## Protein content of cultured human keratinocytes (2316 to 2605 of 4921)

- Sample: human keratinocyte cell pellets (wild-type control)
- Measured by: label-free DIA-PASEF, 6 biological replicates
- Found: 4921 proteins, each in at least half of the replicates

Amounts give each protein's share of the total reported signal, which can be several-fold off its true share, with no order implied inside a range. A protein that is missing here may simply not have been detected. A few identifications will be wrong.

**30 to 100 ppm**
- AARS2 [Q5JTZ9]
- ABCD3 [P28288]
- ABHD11 [Q8NFV4]
- ACBD6 [Q9BR61]
- ACOT1 [Q86TX2]
- ADA [P00813]
- AGR2 [O95994]
- ALCAM [Q13740]
- ALDH1L2 [Q3SY69]
- ALDH3A1 [P30838]
- ALDH6A1 [Q02252]
- ANKLE2 [Q86XL3]
- ANKRD17 [O75179]
- ARFGAP2 [Q8N6H7]
- ARL3 [P36405]
- ARL8A [Q96BM9]
- ARMCX3 [Q9UH62]
- ASCC2 [Q9H1I8]
- ATAD3B [Q5T9A4]
- ATE1 [O95260]
- B2M [P61769]
- BAIAP2L1 [Q9UHR4]
- BCAP29 [Q9UHQ4]
- BCAR1 [P56945]
- BCCIP [Q9P287]
- BOP1 [Q14137]
- BORCS5 [Q969J3]
- BPGM [P07738]
- CCDC22 [O60826]
- CCT6B [Q92526]
- CDC42BPB [Q9Y5S2]
- CDC73 [Q6P1J9]
- CDIPT [O14735]
- CDK1 [P06493]
- CDSN [Q15517]
- CEMIP2 [Q9UHN6]
- CHMP1A [Q9HD42]
- CHMP2A [O43633]
- CLPB [Q9H078]
- CLSTN1 [O94985]
- CMBL [Q96DG6]
- CNN3 [Q15417]
- CNOT3 [O75175]
- COX6A1 [P12074]
- CPSF2 [Q9P2I0]
- CPSF7 [Q8N684]
- CTBP1 [Q13363]
- CTR9 [Q6PD62]
- CYB5R2 [Q6BCY4]
- DAD1 [P61803]
- DCAF13 [Q9NV06]
- DDI2 [Q5TDH0]
- DDR1 [Q08345]
- DDX52 [Q9Y2R4]
- DDX54 [Q8TDD1]
- DERA [Q9Y315]
- DHX30 [Q7L2E3]
- DLG5 [Q8TDM6]
- DNAJC2 [Q99543]
- DSC3 [Q14574]
- DUT [P33316]
- ELOVL5 [Q9NYP7]
- EMC3 [Q9P0I2]
- EOGT [Q5NDL2]
- EPB41L2 [O43491]
- ERAP1 [Q9NZ08]
- ERCC3 [P19447]
- EXOC3 [O60645]
- EXOG [Q9Y2C4]
- FAIM [Q9NVQ4]
- FAM162A [Q96A26]
- FAM83B [Q5T0W9]
- FHL3 [Q13643]
- FLG2 [Q5D862]
- FLNC [Q14315]
- FLOT2 [Q14254]
- FN3KRP [Q9HA64]
- FYCO1 [Q9BQS8]
- GALNT3 [Q14435]
- GALNT6 [Q8NCL4]
- GAR1 [Q9NY12]
- GATD1 [Q8NB37]
- GBA1 [P04062]
- GEMIN4 [P57678]
- GGPS1 [O95749]
- GLUL [P15104]
- GNL2 [Q13823]
- GRWD1 [Q9BQ67]
- GTF2E2 [P29084]
- GTF2F1 [P35269]
- H1-0 [P07305]
- HACD3 [Q9P035]
- HCFC1 [P51610]
- HDHD5 [Q9BXW7]
- HEATR1 [Q9H583]
- HERC4 [Q5GLZ8]
- HEXA [P06865]
- HIBADH [P31937]
- HIBCH [Q6NVY1]
- HINT2 [Q9BX68]
- HS1BP3 [Q53T59]
- HSPA14 [Q0VDF9]
- HSPA1L [P34931]
- ISG15 [P05161]
- ISOC2 [Q96AB3]
- ITCH [Q96J02]
- ITGB5 [P18084]
- ITPR2 [Q14571]
- KIF1C [O43896]
- KIF2A [O00139]
- KRR1 [Q13601]
- LARP4 [Q71RC2]
- LARP4B [Q92615]
- LCLAT1 [Q6UWP7]
- LCMT2 [O60294]
- LEMD2 [Q8NC56]
- LEMD3 [Q9Y2U8]
- LLGL1 [Q15334]
- LRRC8A [Q8IWT6]
- LSM12 [Q3MHD2]
- MACROH2A2 [Q9P0M6]
- MAP3K20 [Q9NYL2]
- MAP7D1 [Q3KQU3]
- MAPK3 [P27361]
- MAPKAPK3 [Q16644]
- MBD2 [Q9UBB5]
- MCM4 [P33991]
- METAP1 [P53582]
- MICAL1 [Q8TDZ2]
- MICALL1 [Q8N3F8]
- MICALL2 [Q8IY33]
- MISP [Q8IVT2]
- MMAB [Q96EY8]
- MPZL2 [O60487]
- MRE11 [P49959]
- MRI1 [Q9BV20]
- MRPL22 [Q9NWU5]
- MRPL23 [Q16540]
- MRPL50 [Q8N5N7]
- MRPS16 [Q9Y3D3]
- MRPS18A [Q9NVS2]
- MRPS18B [Q9Y676]
- MYCBP [Q99417]
- MYO5A [Q9Y4I1]
- NAA25 [Q14CX7]
- NAA35 [Q5VZE5]
- NCK1 [P16333]
- NDUFAF3 [Q9BU61]
- NDUFB4 [O95168]
- NDUFB7 [P17568]
- NDUFB8 [O95169]
- NDUFC2 [O95298]
- NDUFS8 [O00217]
- NEXN [Q0ZGT2]
- NIF3L1 [Q9GZT8]
- NIPSNAP3A [Q9UFN0]
- NME7 [Q9Y5B8]
- NOB1 [Q9ULX3]
- NOL10 [Q9BSC4]
- NPC2 [P61916]
- NTM [Q9P121]
- NUDCD1 [Q96RS6]
- NUDT4 [Q9NZJ9]
- NUP107 [P57740]
- NUP133 [Q8WUM0]
- NUP214 [P35658]
- NUP37 [Q8NFH4]
- NUP43 [Q8NFH3]
- NUP58 [Q9BVL2]
- OGT [O15294]
- OTULIN [Q96BN8]
- PAK1 [Q13153]
- PALS2 [Q9NZW5]
- PARD3 [Q8TEW0]
- PCCB [P05166]
- PCTP [Q9UKL6]
- PDCD4 [Q53EL6]
- PDCL3 [Q9H2J4]
- PDHX [O00330]
- PEX14 [O75381]
- PGM2L1 [Q6PCE3]
- PGP [A6NDG6]
- PIN4 [Q9Y237]
- PLA2G4A [P47712]
- PLBD2 [Q8NHP8]
- POLDIP2 [Q9Y2S7]
- POLR1B [Q9H9Y6]
- PPIC [P45877]
- PPIL4 [Q8WUA2]
- PRKACA [P17612]
- PRKCA [P17252]
- PRMT3 [O60678]
- PRPSAP1 [Q14558]
- PSMD10 [O75832]
- PTCD3 [Q96EY7]
- PTPN12 [Q05209]
- PTPRD [P23468]
- PTPRK [Q15262]
- PUM3 [Q15397]
- PURB [Q96QR8]
- PUS7 [Q96PZ0]
- QTRT2 [Q9H974]
- RAB31 [Q13636]
- RAB43 [Q86YS6]
- RAB8B [Q92930]
- RABL6 [Q3YEC7]
- RASA1 [P20936]
- RBM12 [Q9NTZ6]
- RBM14 [Q96PK6]
- RDH11 [Q8TC12]
- REPS1 [Q96D71]
- RND3 [P61587]
- RNF123 [Q5XPI4]
- ROCK2 [O75116]
- RP2 [O75695]
- RPA2 [P15927]
- RPL36A [P83881]
- RPS6KA3 [P51812]
- RPS6KA4 [O75676]
- RRP12 [Q5JTH9]
- RRP36 [Q96EU6]
- RTCA [O00442]
- SAFB2 [Q14151]
- SARS2 [Q9NP81]
- SBF1 [O95248]
- SCD5 [Q86SK9]
- SCLY [Q96I15]
- SDC4 [P31431]
- SEL1L [Q9UBV2]
- SELENOF [O60613]
- SEPTIN10 [Q9P0V9]
- SH3BP4 [Q9P0V3]
- SIAE [Q9HAT2]
- SLC12A9 [Q9BXP2]
- SLC38A1 [Q9H2H9]
- SLTM [Q9NWH9]
- SMAP1 [Q8IYB5]
- SMARCA4 [P51532]
- SMARCD2 [Q92925]
- SMC2 [O95347]
- SMC3 [Q9UQE7]
- SMC4 [Q9NTJ3]
- SNRNP40 [Q96DI7]
- SNRPB2 [P08579]
- SQLE [Q14534]
- STARD5 [Q9NSY2]
- STEAP3 [Q658P3]
- STK17A [Q9UEE5]
- STK4 [Q13043]
- STRIP2 [Q9ULQ0]
- STRN3 [Q13033]
- STX6 [O43752]
- STXBP3 [O00186]
- SUN2 [Q9UH99]
- TBC1D9B [Q66K14]
- TBCE [Q15813]
- TCEA1 [P23193]
- TGFBR2 [P37173]
- TIA1 [P31483]
- TIMM50 [Q3ZCQ8]
- TMEM214 [Q6NUQ4]
- TMEM256 [Q8N2U0]
- TMEM41B [Q5BJD5]
- TNKS1BP1 [Q9C0C2]
- TNPO3 [Q9Y5L0]
- TOP2B [Q02880]
- TPD52 [P55327]
- TRAPPC9 [Q96Q05]
- TRIP12 [Q14669]
- TRMT5 [Q32P41]
- TUBA1B/TUBA1A/TUBA1C [P68363]
- TUFT1 [Q9NNX1]
- TXNDC9 [O14530]
- UBASH3B [Q8TF42]
- UBE2R2 [Q712K3]
- UBE3A [Q05086]
- UBR5 [O95071]
- UBTD1 [Q9HAC8]
- UBTF [P17480]
- USE1 [Q9NZ43]
- UTP4 [Q969X6]
- VPS37A [Q8NEZ2]
- VSNL1 [P62760]
- WASH3P/WASH2P [C4AMC7]
- WASH6P [Q9NQA3]
- WASHC4 [Q2M389]
- WASHC5 [Q12768]
- WDR44 [Q5JSH3]
- WNK1 [Q9H4A3]
- XPNPEP3 [Q9NQH7]